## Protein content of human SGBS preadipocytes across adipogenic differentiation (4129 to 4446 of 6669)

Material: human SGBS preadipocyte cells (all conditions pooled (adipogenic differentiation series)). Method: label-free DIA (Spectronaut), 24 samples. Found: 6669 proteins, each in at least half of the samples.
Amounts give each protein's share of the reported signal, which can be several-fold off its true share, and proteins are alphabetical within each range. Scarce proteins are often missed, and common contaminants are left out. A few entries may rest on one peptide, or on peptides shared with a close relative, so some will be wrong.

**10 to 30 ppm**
gene,name
ABCA6,ATP-binding cassette sub-family A member 6
ABCC1,Multidrug resistance-associated protein 1
ABCC4,ATP-binding cassette sub-family C member 4
ACAD10,Acyl-CoA dehydrogenase family member 10
ACSS3,"Acyl-CoA synthetase short-chain family member 3, mitochondrial"
AFDN,Afadin
AGPAT4,1-acyl-sn-glycerol-3-phosphate acyltransferase delta
ALDH3B1,Aldehyde dehydrogenase family 3 member B1
ANAPC1,Anaphase-promoting complex subunit 1
ANAPC7,Anaphase-promoting complex subunit 7
ANK1,Ankyrin-1
ARAF,Serine/threonine-protein kinase A-Raf
ARFGEF1,Brefeldin A-inhibited guanine nucleotide-exchange protein 1
ARHGEF12,Rho guanine nucleotide exchange factor 12
ARMC6,Armadillo repeat-containing protein 6
ARMH3,Armadillo-like helical domain-containing protein 3
ASPA,Aspartoacylase
ASPSCR1,Tether containing UBX domain for GLUT4
ATG5,Autophagy protein 5
ATP11C,Phospholipid-transporting ATPase IG
ATP5F1E/ATP5F1EP2,"ATP synthase F(1) complex subunit epsilon, mitochondrial"
ATP6V0C,"Isoform of P27449, V-type proton ATPase proteolipid subunit"
AVL9,Late secretory pathway protein AVL9 homolog
BAD,Bcl2-associated agonist of cell death
BARGIN,Bargin
BBOX1,Gamma-butyrobetaine dioxygenase
BCCIP,BRCA2 and CDKN1A-interacting protein
BICD2,Protein bicaudal D homolog 2
BLOC1S6,Biogenesis of lysosome-related organelles complex 1 subunit 6
BRAT1,Integrator complex assembly factor BRAT1
BTD,Biotinidase
BTG1,Protein BTG1
BTN3A3,Butyrophilin subfamily 3 member A3
C17orf75,Protein Njmu-R1
C1GALT1,Glycoprotein-N-acetylgalactosamine 3-beta-galactosyltransferase 1
C1orf50,Uncharacterized protein C1orf50
C2CD5,C2 domain-containing protein 5
CALHM5,Calcium homeostasis modulator protein 5
CAMSAP1,Calmodulin-regulated spectrin-associated protein 1
CBS,Cystathionine beta-synthase
CBX8,Chromobox protein homolog 8
CCDC134,Coiled-coil domain-containing protein 134
CCPG1,Cell cycle progression protein 1
CDC27,Cell division cycle protein 27 homolog
CDC42EP1,Cdc42 effector protein 1
CDK6,Cyclin-dependent kinase 6
CHERP,Calcium homeostasis endoplasmic reticulum protein
CHKB,Choline/ethanolamine kinase
CHPF,Chondroitin sulfate synthase 2
COA5,Cytochrome c oxidase assembly factor 5
COA7,Cytochrome c oxidase assembly factor 7
COMMD2,COMM domain-containing protein 2
CPSF4,Cleavage and polyadenylation specificity factor subunit 4
CRIP1,Cysteine-rich protein 1
CROT,Peroxisomal carnitine O-octanoyltransferase
CRTC2,CREB-regulated transcription coactivator 2
CSNK1G1,Casein kinase I isoform gamma-1
CTDSPL/CTDSP1,CTD small phosphatase-like protein
CTH,Cystathionine gamma-lyase
CXCL6,C-X-C motif chemokine 6
DCAF7,DDB1- and CUL4-associated factor 7
DCAKD,Dephospho-CoA kinase domain-containing protein
DCN,Decorin
DCTPP1,dCTP pyrophosphatase 1
DDX49,Probable ATP-dependent RNA helicase DDX49
DHTKD1,2-oxoadipate dehydrogenase complex component E1
DHX37,Probable ATP-dependent RNA helicase DHX37
DHX38,Pre-mRNA-splicing factor ATP-dependent RNA helicase PRP16
DIMT1,Dimethyladenosine transferase
DMAC2,Distal membrane-arm assembly complex protein 2
DNAJC17,DnaJ homolog subfamily C member 17
DNPH1,5-hydroxymethyl-dUMP N-hydrolase
DOP1B,Protein DOP1B
DSP,Desmoplakin
DST,Dystonin
EDC3,Enhancer of mRNA-decapping protein 3
EDEM3,ER degradation-enhancing alpha-mannosidase-like protein 3
EIF2AK4,eIF-2-alpha kinase GCN2
EIF2B2,Translation initiation factor eIF2B subunit beta
EIF2D,Eukaryotic translation initiation factor 2D
ELP1,Elongator complex protein 1
EMC10,ER membrane protein complex subunit 10
EMILIN2,EMILIN-2
ENSEMBL:ENSBTAP00000016046,taurus) similar to fibulin-1 C isoform 1
EPS8L2,Epidermal growth factor receptor kinase substrate 8-like protein 2
EXOC5,Exocyst complex component 5
EXOC6B,Exocyst complex component 6B
EXTL3,Exostosin-like 3
FAM50A,Protein FAM50A
FCHO2,F-BAR domain only protein 2
FERMT1,Fermitin family homolog 1
FKBP8,Peptidyl-prolyl cis-trans isomerase FKBP8
FLAD1,FAD synthase
FMNL2,Formin-like protein 2
FUCA2,Plasma alpha-L-fucosidase
GALK2,N-acetylgalactosamine kinase
GASK1B,Golgi-associated kinase 1B
GEMIN2,Gem-associated protein 2
GGA1,ADP-ribosylation factor-binding protein GGA1
GLMN,Glomulin
GNA12,Guanine nucleotide-binding protein subunit alpha-12
GNB4,Guanine nucleotide-binding protein subunit beta-4
GNL2,Nucleolar GTP-binding protein 2
GOLM2,Protein GOLM2
GTF2F2,General transcription factor IIF subunit 2
GTPBP1,GTP-binding protein 1
GTPBP10,GTP-binding protein 10
HEATR1,HEAT repeat-containing protein 1
HEATR5A,HEAT repeat-containing protein 5A
HIF1AN,Hypoxia-inducible factor 1-alpha inhibitor
HNRNPLL,Heterogeneous nuclear ribonucleoprotein L-like
HS3ST3B1/HS3ST3A1,Heparan sulfate glucosamine 3-O-sulfotransferase 3B1
HSCB,Iron-sulfur cluster co-chaperone protein HscB
HSD17B7,3-keto-steroid reductase/17-beta-hydroxysteroid dehydrogenase 7
HYCC1,Hyccin
IFIT5,Interferon-induced protein with tetratricopeptide repeats 5
IFRD2,Interferon-related developmental regulator 2
IKBKB,Inhibitor of nuclear factor kappa-B kinase subunit beta
INTS1,Integrator complex subunit 1
INTS13,Integrator complex subunit 13
IRAK4,Interleukin-1 receptor-associated kinase 4
IRF2BP2,Interferon regulatory factor 2-binding protein 2
IRS1,Insulin receptor substrate 1
ISG15,Ubiquitin-like protein ISG15
ITPR2,"Inositol 1,4,5-trisphosphate-gated calcium channel ITPR2"
KCTD21,BTB/POZ domain-containing protein KCTD21
KDELR3,ER lumen protein-retaining receptor 3
KIF13A,Kinesin-like protein KIF13A
LANCL2,LanC-like protein 2
LMF1,Lipase maturation factor 1
LPXN,Leupaxin
LRRC41,Leucine-rich repeat-containing protein 41
LRRFIP1,Leucine-rich repeat flightless-interacting protein 1
LRSAM1,E3 ubiquitin-protein ligase LRSAM1
LSG1,Large subunit GTPase 1 homolog
LSM7,U6 snRNA-associated Sm-like protein LSm7
LZTFL1,Leucine zipper transcription factor-like protein 1
MAN2C1,Alpha-mannosidase 2C1
MAP2K3,Dual specificity mitogen-activated protein kinase kinase 3
MAP3K7,Mitogen-activated protein kinase kinase kinase 7
MAP7D1,MAP7 domain-containing protein 1
MAPK9,Mitogen-activated protein kinase 9
MARS2,"Methionine--tRNA ligase, mitochondrial"
MBNL2,Muscleblind-like protein 2
MECOM,Histone-lysine N-methyltransferase MECOM
MEDAG,Mesenteric estrogen-dependent adipogenesis protein
MELTF,Melanotransferrin
METTL13,eEF1A lysine and N-terminal methyltransferase
MFN2,Mitofusin-2
MIA2,Melanoma inhibitory activity protein 2
MICU1,"Calcium uptake protein 1, mitochondrial"
MLLT1,Protein ENL
MMP2,72 kDa type IV collagenase
MOB3A,MOB kinase activator 3A
MRM2,"rRNA methyltransferase 2, mitochondrial"
MRPL42,Large ribosomal subunit protein mL42
MT-ND4,NADH-ubiquinone oxidoreductase chain 4
MTIF2,"Translation initiation factor IF-2, mitochondrial"
MTIF3,"Translation initiation factor IF-3, mitochondrial"
MTMR10,Myotubularin-related protein 10
MTMR14,"Phosphatidylinositol-3,5-bisphosphate 3-phosphatase MTMR14"
MTMR6,"Phosphatidylinositol-3,5-bisphosphate 3-phosphatase MTMR6"
MTMR9,Myotubularin-related protein 9
MYD88,Myeloid differentiation primary response protein MyD88
MYLK,"Myosin light chain kinase, smooth muscle"
NADSYN1,Glutamine-dependent NAD(+) synthetase
NARS2,Asparaginyl-tRNA synthetase
NATD1,Protein NATD1
NCOA5,Nuclear receptor coactivator 5
NDST1,Bifunctional heparan sulfate N-deacetylase/N-sulfotransferase 1
NDUFAF1,"Complex I intermediate-associated protein 30, mitochondrial"
NDUFC2-KCTD14,"Isoform of E9PQ53, NADH dehydrogenase [ubiquinone] 1 subunit C2, isoform 2"
NELFCD,Negative elongation factor C/D
NEMP1,Nuclear envelope integral membrane protein 1
NISCH,Nischarin
NMD3,60S ribosomal export protein NMD3
NME6,Nucleoside diphosphate kinase 6
NOL10,Nucleolar protein 10
NOL9,Polynucleotide 5'-hydroxyl-kinase NOL9
NPR1,Atrial natriuretic peptide receptor 1
NSA2,Ribosome biogenesis protein NSA2 homolog
NT5C3A,Cytosolic 5'-nucleotidase 3A
NTAQ1,Protein N-terminal glutamine amidohydrolase
NXN,Nucleoredoxin
OGT,UDP-N-acetylglucosamine--peptide N-acetylglucosaminyltransferase 110 kDa subunit
PANK4,4'-phosphopantetheine phosphatase
PARN,Poly(A)-specific ribonuclease PARN
PARP14,Protein mono-ADP-ribosyltransferase PARP14
PCOLCE,Procollagen C-endopeptidase enhancer 1
PDE3B,"cGMP-inhibited 3',5'-cyclic phosphodiesterase 3B"
PDE5A,"cGMP-specific 3',5'-cyclic phosphodiesterase"
PDE6D,"Retinal rod rhodopsin-sensitive cGMP 3',5'-cyclic phosphodiesterase subunit delta"
PGM2L1,"Glucose 1,6-bisphosphate synthase"
PHYHD1,Phytanoyl-CoA dioxygenase domain-containing protein 1
PID1,"PTB-containing, cubilin and LRP1-interacting protein"
PIEZO1,Piezo-type mechanosensitive ion channel component 1
PIP4K2C,Phosphatidylinositol 5-phosphate 4-kinase type-2 gamma
PIR,Pirin
PLEKHA5,Pleckstrin homology domain-containing family A member 5
PLEKHF2,Pleckstrin homology domain-containing family F member 2
PLPP6,Polyisoprenoid diphosphate/phosphate phosphohydrolase PLPP6
POLR1B,DNA-directed RNA polymerase I subunit RPA2
POLR3B,DNA-directed RNA polymerase III subunit RPC2
POLR3F,DNA-directed RNA polymerase III subunit RPC6
PPIL2,RING-type E3 ubiquitin-protein ligase PPIL2
PPIL4,Peptidyl-prolyl cis-trans isomerase-like 4
PPP1R12C,Protein phosphatase 1 regulatory subunit 12C
PPP3CC,Serine/threonine-protein phosphatase 2B catalytic subunit gamma isoform
PPP4R2,Serine/threonine-protein phosphatase 4 regulatory subunit 2
PPP6R3,Serine/threonine-protein phosphatase 6 regulatory subunit 3
PRKD1,Serine/threonine-protein kinase D1
PRKG1,cGMP-dependent protein kinase 1
PRPF38B,Pre-mRNA-splicing factor 38B
PRUNE2,Protein prune homolog 2
PSMB1,Proteasome subunit beta type-1
PSME3IP1,PSME3-interacting protein
PSMG2,Proteasome assembly chaperone 2
PSMG3,Proteasome assembly chaperone 3
PSMG4,Proteasome assembly chaperone 4
PSTPIP2,Proline-serine-threonine phosphatase-interacting protein 2
PTDSS1,Phosphatidylserine synthase 1
PTK2B,Protein-tyrosine kinase 2-beta
PTPMT1,Phosphatidylglycerophosphatase and protein-tyrosine phosphatase 1
PTPN9,Tyrosine-protein phosphatase non-receptor type 9
PTPRA,Receptor-type tyrosine-protein phosphatase alpha
PYURF,"Protein preY, mitochondrial"
RAB22A,Ras-related protein Rab-22A
RABEP1,Rab GTPase-binding effector protein 1
RASA3,Ras GTPase-activating protein 3
RBBP8,DNA endonuclease RBBP8
RBM15,RNA-binding protein 15
RBM22,Pre-mRNA-splicing factor RBM22
RBM7,RNA-binding protein 7
RBMX2,"RNA-binding motif protein, X-linked 2"
REFSEQ:XP_001252647,taurus) similar to endopin 2B
RFC5,Replication factor C subunit 5
RGS19,Regulator of G-protein signaling 19
RHBDD1,Rhomboid-related protein 4
RICTOR,Rapamycin-insensitive companion of mTOR
RNF7,RING-box protein 2
RNMT,mRNA cap guanine-N(7) methyltransferase
RPAP3,RNA polymerase II-associated protein 3
RPUSD4,"Pseudouridylate synthase RPUSD4, mitochondrial"
RRP1B,Ribosomal RNA processing protein 1 homolog B
RRP8,Ribosomal RNA-processing protein 8
SAMD9,Sterile alpha motif domain-containing protein 9
SART3,"Spliceosome associated factor 3, U4/U6 recycling protein"
SCAF4,SR-related and CTD-associated factor 4
SCFD2,Sec1 family domain-containing protein 2
SCO1,"Protein SCO1 homolog, mitochondrial"
SDR39U1,Epimerase family protein SDR39U1
SELENOT,Thioredoxin reductase-like selenoprotein T
SERINC3,Serine incorporator 3
SF1,Splicing factor 1
SFXN4,Sideroflexin-4
SGCE,Epsilon-sarcoglycan
SGCG,Gamma-sarcoglycan
SIDT2,SID1 transmembrane family member 2
SLC17A5,Sialin
SLC30A7,Zinc transporter 7
SLC35B2,Adenosine 3'-phospho 5'-phosphosulfate transporter 1
SLC37A4,Glucose-6-phosphate exchanger SLC37A4
SLC38A7,Sodium-coupled neutral amino acid transporter 7
SLC4A1AP,Kanadaptin
SLC4A4,Electrogenic sodium bicarbonate cotransporter 1
SLTM,SAFB-like transcription modulator
SMARCA1,SWI/SNF-related matrix-associated actin-dependent regulator of chromatin subfamily A member 1
SMARCAD1,SWI/SNF-related matrix-associated actin-dependent regulator of chromatin subfamily A containing DEAD/H box 1
SMC1A,Structural maintenance of chromosomes protein 1A
SOWAHC,Ankyrin repeat domain-containing protein SOWAHC
SPAG7,Sperm-associated antigen 7
SPOCK1,Testican-1
SPRED1,"Sprouty-related, EVH1 domain-containing protein 1"
SRPK1,SRSF protein kinase 1
STAG1,Cohesin subunit SA-1
STING1,Stimulator of interferon genes protein
STK26,Serine/threonine-protein kinase 26
STK38L,Serine/threonine-protein kinase 38-like
TBC1D23,TBC1 domain family member 23
TBCC,Tubulin-specific chaperone C
TFIP11,Tuftelin-interacting protein 11
THOC5,THO complex subunit 5
TIMM23,Mitochondrial import inner membrane translocase subunit Tim23
TMCC1,Transmembrane and coiled-coil domains protein 1
TMEM115,Transmembrane protein 115
TMEM175,Endosomal/lysosomal proton channel TMEM175
TMEM209,Transmembrane protein 209
TMEM35B,Transmembrane protein 35B
TOMM20,Mitochondrial import receptor subunit TOM20 homolog
TP53I11,Tumor protein p53-inducible protein 11
TRAPPC1,Trafficking protein particle complex subunit 1
TRAPPC13,Trafficking protein particle complex subunit 13
TRIM3,Tripartite motif-containing protein 3
TRMT11,tRNA (guanine(10)-N(2))-methyltransferase TRMT11
TSC22D2,TSC22 domain family protein 2
TSPAN4,Tetraspanin-4
TYRO3,Tyrosine-protein kinase receptor TYRO3
UBE2J2,Ubiquitin-conjugating enzyme E2 J2
UBE2O,(E3-independent) E2 ubiquitin-conjugating enzyme
UBE3A,Ubiquitin-protein ligase E3A
UBQLN2,Ubiquilin-2
UBTD2,Ubiquitin domain-containing protein 2
UNC119B,Protein unc-119 homolog B
UTP6,U3 small nucleolar RNA-associated protein 6 homolog
UVRAG,UV radiation resistance-associated gene protein
VMA22,Vacuolar ATPase assembly protein VMA22
VPS13A,Intermembrane lipid transfer protein VPS13A
VPS18,Vacuolar protein sorting-associated protein 18 homolog
VPS4A,Vacuolar protein sorting-associated protein 4A
VRK1,Serine/threonine-protein kinase VRK1
VWA5A,von Willebrand factor A domain-containing protein 5A
WDR11,WD repeat-containing protein 11
WDR48,WD repeat-containing protein 48
WTAP,Pre-mRNA-splicing regulator WTAP
XPNPEP2,Xaa-Pro aminopeptidase 2
YTHDF2,YTH domain-containing family protein 2
ZFR,Zinc finger RNA-binding protein
ZYG11B,Protein zyg-11 homolog B